DUSP11 (RNA/RNP complex-1-interacting phosphatase) in Homo sapiens

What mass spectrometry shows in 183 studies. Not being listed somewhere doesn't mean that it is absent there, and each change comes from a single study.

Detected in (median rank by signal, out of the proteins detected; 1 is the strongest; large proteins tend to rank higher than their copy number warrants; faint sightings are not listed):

iPSC-derived neurons | rank 1500 of 5700 (2 studies, 350 to 2700)
IMR-90 cells | rank 2200 of 8500 (1 study)
MDA-MB-468 cells | rank 2800 of 11000 (1 study)
N/TERT-1 keratinocytes | rank 2400 of 6900 (1 study)
SK-MEL-28 cells | rank 3200 of 11000 (1 study)
fibroblasts | rank 2800 of 7600 (1 study)
SK-MEL-239 cells | rank 2400 of 4700 (1 study)
MelJuSo cells | rank 2900 of 6700 (1 study)
D283 Med cells | rank 3600 of 9600 (1 study)
HSC-6 cells | rank 2200 of 3200 (1 study)
1321N1 cells | rank 4100 of 11000 (1 study)
MD55A3 cells | rank 3500 of 7700 (1 study)
HepG2 cells | rank 3600 of 7800 (11 studies, middle half 3300 to 5100)
mesenchymal stem cells | rank 3300 of 6800 (1 study)
QBI-293 cells | rank 3500 of 7000 (1 study)
T cells | rank 2600 of 4000 (1 study)
RKO cells | rank 3600 of 7300 (3 studies, 2600 to 4200)
cholangiocytes | rank 3700 of 7500 (1 study)
KYSE-270 cells | rank 3900 of 8300 (1 study)
HFFF-TERT fibroblasts (Homo sapiens with human cytomegalovirus) | rank 3300 of 5800 (1 study)
Ramos cells | rank 3600 of 6600 (1 study)
VL-17A cells | rank 3400 of 6100 (1 study)
MAST109 cells | rank 4100 of 8700 (1 study)
OV231 cells | rank 3800 of 7200 (1 study)
SH-SY5Y cells | rank 4200 of 8700 (3 studies, 4100 to 5800)
NALM-6 cells | rank 4100 of 8100 (1 study)
HCT116 cells | rank 3900 of 7300 (8 studies, middle half 3600 to 4400)
RC-K8 cells | rank 4000 of 7800 (1 study)
lymphoma cell lines | rank 4400 of 9100 (1 study)
A549 cells (Homo sapiens with Influenza A virus) | rank 4300 of 8600 (1 study)
A431 cells | rank 4100 of 8000 (2 studies, 3200 to 5100)
KM12 cells | rank 3800 of 6700 (1 study)
RCC4 cells | rank 3700 of 6300 (1 study)
Mast97 cells | rank 4400 of 8700 (1 study)
SK-N-BE(2) cells | rank 3600 of 6000 (1 study)
NCI-H1568 cells | rank 4000 of 7200 (1 study)
HT-29 cells | rank 4400 of 8600 (2 studies, 2100 to 6700)
RPMI-8226 cells | rank 3800 of 6200 (2 studies, 3100 to 4400)
TIG-3 cells | rank 3900 of 6700 (1 study)
MIA PaCa-2 cells | rank 4000 of 6800 (5 studies, 3500 to 4500)
KCNR cells | rank 4500 of 8700 (1 study)
HEK293 cells | rank 4100 of 7200 (19 studies, middle half 3600 to 4800)
SNU-C5 cells (Homo sapiens with Escherichia coli) | rank 4600 of 9100 (1 study)
CD4+ T cells | rank 4300 of 7700 (2 studies, 3100 to 5400)
LS180 cells | rank 5200 of 11000 (1 study)
HEK293T cells | rank 4300 of 7400 (11 studies, middle half 3800 to 4600)
SNU-C5 cells | rank 4500 of 8000 (1 study)
K562 cells | rank 4400 of 7700 (5 studies, 3200 to 4900)
SW480 cells | rank 4300 of 7400 (4 studies, 2900 to 5300)
MEL202 R625G-DEG cells | rank 4500 of 7900 (1 study)
NCI-H2030 cells | rank 4500 of 7900 (1 study)
PANC-1 cells | rank 4500 of 7800 (1 study)
peripheral blood leukemia cells | rank 3900 of 5800 (1 study)
U2OS cells | rank 4500 of 7600 (5 studies, 2700 to 6000)
T-ALL cells | rank 4400 of 7500 (1 study)
OCI-Ly1 cells | rank 4600 of 7900 (1 study)
A375 cells | rank 4300 of 7100 (2 studies, 3900 to 4800)
Merkel cell carcinoma xenograft tumor (Homo sapiens with Mus musculus) | rank 5300 of 11000 (1 study)
Jurkat cells | rank 4700 of 8400 (3 studies, 4700 to 5200)
NCI-H292 cells | rank 4000 of 6000 (1 study)
PEO1 cells | rank 4100 of 6300 (1 study)
induced pluripotent stem cells | rank 4700 of 7800 (6 studies, 3300 to 6500)
GAMG cells | rank 4300 of 6600 (1 study)
cancer cell lines | rank 4400 of 6900 (2 studies, 4300 to 4600)
THP-1 cells | rank 4300 of 6400 (1 study)
DLD-1 cells | rank 5200 of 9300 (2 studies, 4700 to 5700)
HT-1080 cells | rank 5000 of 8500 (2 studies, 3900 to 6000)
MCF10A cells | rank 4600 of 7400 (3 studies, 2200 to 6200)
SKOV3-IP1 cells | rank 4300 of 6300 (1 study)
MCF7 cells | rank 4900 of 7800 (7 studies, 2500 to 5400)
BLM cells | rank 4800 of 7700 (1 study)
MM.1S cells | rank 4900 of 7600 (2 studies, 4500 to 5200)
PC-3 cells | rank 5100 of 8300 (2 studies, 4500 to 5800)
MDA-MB-231 cells | rank 5500 of 9300 (2 studies, 4900 to 6000)
HMC3 cells | rank 5100 of 8100 (2 studies, 4900 to 5200)
HAP1 cells | rank 4800 of 7100 (2 studies, 4700 to 4900)
Huh7 cells | rank 5400 of 9000 (4 studies, 4500 to 5800)
foreskin fibroblasts | rank 4900 of 7200 (1 study)
urothelial cells (Homo sapiens with BK polyomavirus) | rank 5000 of 7500 (1 study)
A549 cells | rank 5000 of 7500 (7 studies, 3800 to 6300)
SW620 cells | rank 4900 of 7200 (1 study)
LPS141 cells | rank 5300 of 8200 (1 study)
osteosarcoma cells | rank 4900 of 7100 (1 study)
iPSC-derived macrophages | rank 5600 of 9100 (1 study)
SK-MEL-147 cells | rank 5200 of 8000 (1 study)
mobilized peripheral blood CD34+ cells | rank 5300 of 8300 (1 study)
giant cell tumor of bone cells | rank 4900 of 7000 (1 study)
urothelial cells | rank 5100 of 7500 (1 study)
embryoid bodies | rank 5000 of 7200 (1 study)
HaCaT cells | rank 5400 of 8400 (3 studies, 4500 to 6600)
Flp-In T-REx 293 cells | rank 5400 of 8300 (1 study)
gastric cancer cell lines | rank 5200 of 7500 (1 study)
leukemic stem/progenitor cells | rank 5300 of 7800 (1 study)
HUVEC | rank 5800 of 8500 (1 study)
PSN1 cells | rank 6100 of 8900 (1 study)
T-REx-293 cells | rank 6100 of 8900 (1 study)
iPSC-derived cardiomyocytes | rank 7000 of 11000 (1 study)

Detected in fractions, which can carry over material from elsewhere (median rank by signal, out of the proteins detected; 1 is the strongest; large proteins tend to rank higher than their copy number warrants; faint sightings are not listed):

myoblasts, membranes | rank 570 of 3000 (1 study)

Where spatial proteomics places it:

nucleus | U2OS cells, NCI-H727 cells, HEK293 cells, iNeurons, CFBE41o- cells
high-density nucleosol, including ribosome | HCC827 cells, MCF7 cells

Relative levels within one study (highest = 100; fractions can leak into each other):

upper aerodigestive tract cancer cell lines 100, haematopoietic and lymphoid cancer cell lines 86, esophagus cancer cell lines 84, soft tissue cancer cell lines 74, down to thyroid cancer cells 37
KYSE-270 cells 100, SU.86.86 cells 25, COR-L24 cells 17, TT cells 9
CAL-33 cells 100, HEK293T cells 75, Jurkat cells 48, SK-N-AS cells 40

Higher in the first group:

CR-1-31-B (10 nM, 36 h) vs DMSO, in human A375 melanoma cells: 2.4x (n=4)
NS1 G184R vs NS1 G184 virus (S103/I106 background), in human A549 cells: 2.4x (n=6)
EBV infection (2 days) vs uninfected, in primary B cells isolated from human peripheral blood and cultured: 1.5x (n=3)
EBV infection (4 days) vs uninfected, in primary B cells isolated from human peripheral blood and cultured: 1.4x (n=3)
MG132 (from 2 h after infection) vs no MG132, in vaccinia virus infection at 12 h, in human HFFF-TERT fibroblasts: 1.6x (n=3)
iPSC 201B7 vs parental dermal fibroblasts, in human induced pluripotent stem cells 201B7 vs human dermal fibroblasts HDF1388 in culture: 2.5x (n=3)
day 5 vs day 3 of doxycycline-induced NGN3 differentiation, in human NGN3-inducible iPSC-derived neurons (NGN3m line) differentiated in culture: 1.7x (n=3)
day 7 of differentiation vs day 0 iPSCs, in human Ff-I01 iPSCs differentiated into hepatocyte-like cells in 2D culture: 1.6x (n=3)
day 9 of differentiation vs day 0 iPSCs, in human Ff-I01 iPSCs differentiated into hepatocyte-like cells in 2D culture: 1.7x (n=3)
day 11 of differentiation vs day 0 iPSCs, in human Ff-I01 iPSCs differentiated into hepatocyte-like cells in 2D culture: 1.5x (n=3)
MALAT1 knockdown vs negative control, in human LM3 hepatocellular carcinoma cells: 3.7x (n=3)
VZV infection (48 h) vs uninfected, in human SK-N-BE2 neuroblastoma cells: 1.6x (n=12)
VZV infection (22 h) vs uninfected, in human SK-N-BE2 neuroblastoma cells: 1.6x (n=4)
VZV infection (30 h) vs uninfected, in human SK-N-BE2 neuroblastoma cells: 2x (n=4)
Nutlin-3a (24 h) vs DMSO, in parental cells, in human U2OS osteosarcoma cells: 1.6x (n=10)
Nutlin-3a (24 h) vs DMSO, in RFX7 knock-out cells, in human U2OS osteosarcoma cells: 1.9x (n=10)
H2O2 (20 min) vs untreated, in chromatin fraction of human U2OS cells: 1.5x (n=4)

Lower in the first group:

22Rv1 prostate cancer cells vs benign RWPE-1 cells, both in MEM, in human 22Rv1 prostate cancer cells vs human RWPE-1 benign prostate epithelial cells: 2.4x (n=3)
PR8 wild-type influenza A virus infection vs mock, in human A549 cells: 1.9x (n=6)
cortical organoids (IDMA medium) vs undifferentiated iPSCs, in 10-week cortical organoids differentiated from human induced pluripotent stem cells vs human induced pluripotent stem cells (UCLiOO017-A-1 line): quantified only in iPSC (n=3)
5 µM FRB44 vs untreated, in patient-derived GNS166 glioma stem cells cultured as adherent neural stem cell cultures: 2.5x (n=4)
5 µM FRB56 vs untreated, in patient-derived GNS166 glioma stem cells cultured as adherent neural stem cell cultures: 2.2x (n=4)
CB039 (24 h) vs DMSO, in human HCT-116 colon cancer cells: 2.4x (n=4)
CB093 (24 h) vs DMSO, in human HCT-116 colon cancer cells: 1.5x (n=4)
chronic heat stress 39 °C for 1 day vs 37 °C, Hsp90α knockout, in human HEK293T cells: 1.6x (n=3)
14 days on 2D polystyrene vs day 0, in CD34-positive hematopoietic stem cells from mobilized peripheral blood of healthy donors, expanded in vitro: 1.9x (n=4)
14 days on 3D PDMS scaffolds vs day 0, in CD34-positive hematopoietic stem cells from mobilized peripheral blood of healthy donors, expanded in vitro: 2.1x (n=4)
Inflachromene (5 days) vs untreated, in proliferative early-passage human IMR90 lung fibroblasts: 1.9x (n=3)
replicative senescence vs proliferative cells, in human IMR90 lung fibroblasts: 1.8x (n=4)
induced hepatocytes vs iPSCs, both control, in induced hepatocytes differentiated from human iPSCs in culture vs human induced pluripotent stem cells: 3.2x (n=5)
day 2 vs day 0 of neuronal differentiation, in H9 human embryonic stem cells differentiating into induced neurons by NGN2 induction: 1.7x (n=2)
day 4 vs day 0 of neuronal differentiation, in H9 human embryonic stem cells differentiating into induced neurons by NGN2 induction: 1.6x (n=2)
day 6 vs day 0 of neuronal differentiation, in H9 human embryonic stem cells differentiating into induced neurons by NGN2 induction: 1.5x (n=2)
day 8 vs day 0 of neuronal differentiation, in H9 human embryonic stem cells differentiating into induced neurons by NGN2 induction: 1.5x (n=2); this study has 2 more such comparisons
day 14 of neuronal differentiation vs undifferentiated iPSCs, in human KOLF2.1J iPSCs differentiated into neurons in culture: 2.4x (n=5)
day 1 vs day 0 of doxycycline-induced NGN3 differentiation, in human NGN3-inducible iPSC-derived neurons (NGN3m line) differentiated in culture: 1.8x (n=3)
erdafitinib-resistant vs parental, in human JMSU1 bladder cancer cells: 1.6x (n=3)
ATP6V1E1 knockdown vs non-targeting control, in lysosomes isolated by Lyso-IP from human K562 CRISPRi cells (total lysosomal extract): 2.6x (n=3)
LNCaP prostate cancer cells vs benign RWPE-1 cells, both in MEM, in human LNCaP prostate cancer cells vs human RWPE-1 benign prostate epithelial cells: quantified only in RWPE-1 MEM (n=3)
co-culture with neural progenitor cells vs spheroids alone, in human MCF-7 breast cancer cells FACS-sorted from 3D spheroids: 1.5x (n=4)
STARD7 shRNA knockdown vs control shRNA, in human MCF7 breast cancer cells: 2x (n=3)
long-term estrogen-deprived (LTED) vs parental, both serum-starved and unstimulated, in human MCF7 breast cancer cells: 1.8x (n=3)
long-term estrogen-deprived (LTED) cells in their own estrogen-free medium vs parental cells in normal medium, in human MCF7 breast cancer cells: 1.7x (n=3)
palbociclib (7 days) vs DMSO, in serum-containing medium, in human MDA-MB-231 breast cancer cells: 1.6x (n=2)
palbociclib (7 days) vs DMSO, serum-free medium for the last 24 h, in human MDA-MB-231 breast cancer cells: 1.8x (n=3)
wheldone (1 µM, 24 h) vs DMSO, in human OV231 ovarian cancer cells: 1.5x (n=3)
5 uM brequinar (24 h) vs DMSO, in human PaTu-8902 pancreatic cancer cells: 1.3x (n=3)
5 uM brequinar (24 h) vs DMSO, in human PaTu-8988T pancreatic cancer cells: 1.7x (n=3)
PC3 prostate cancer cells vs benign RWPE-1 cells, both in MEM, in human PC3 prostate cancer cells vs human RWPE-1 benign prostate epithelial cells: 3.1x (n=3)
compound T (48 h) vs DMSO, in human PC3 cells: 1.7x (n=3)
10 µM TCBPS vs DMSO (8 days), in in vitro differentiated human SGBS adipocytes: 1.7x (n=4)
differentiation for 10 days vs undifferentiated, wild type, in human SH-SY5Y neuroblastoma cells: 1.8x (n=3)
hypoxia vs normoxia, both at pH 6.4, in human SW1222 colorectal cancer cells: 1.8x (n=3)
acidic pH 6.4 vs pH 7.4, both in hypoxia, in human SW1222 colorectal cancer cells: 1.6x (n=3)

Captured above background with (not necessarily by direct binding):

RPN11-biotin pull-down vs untagged wild-type control, not crosslinked, in streptavidin pull-downs from human HCT116 cells: quantified only in RPN11 bait (n=2)
GlcNAz labeling vs no GlcNAz, in GlcNAz click-chemistry pull-downs from human HEK293T cells: 4.9x (n=3)
NUDT5 Y74F-3xFlag pull-down vs untagged control pull-down, in anti-FLAG pull-downs from human HEK293T cells: 2.4x (n=3, technical repeats)
His-VHHp62 pull-down vs beads without VHHp62, in anti-His magnetic bead pull-downs from lysates of human Huh7 cells: 4.5x (n=3)
AS25 monobody pull-down vs HA4 Y87A control monobody pull-down, in streptavidin pull-downs with biotinylated monobodies from human K562 cell lysate: 2.4x (n=3)
Menin-GFP pull-down vs control agarose beads, untreated cells, in nuclear extract pull-downs from human MV4-11 cells expressing doxycycline-induced Menin-GFP: quantified only in Menin-GFP (n=3)

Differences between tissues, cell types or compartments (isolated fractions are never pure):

nucleus vs cytosol, resting cells, in Homo sapiens CD4+ T cells: 3.8x higher (n=3)
cultured fibroblasts vs cultured keratinocytes, in Homo sapiens: 4.8x lower (n=5)
nuclear fraction vs cytoplasmic fraction, in Homo sapiens HEK293F cells: quantified only in nucleus input (n=4)
microsomes vs cell lysate, in human HEK293T cells expressing cleavable epitope-tagged REEP5: 1.6x higher (n=3)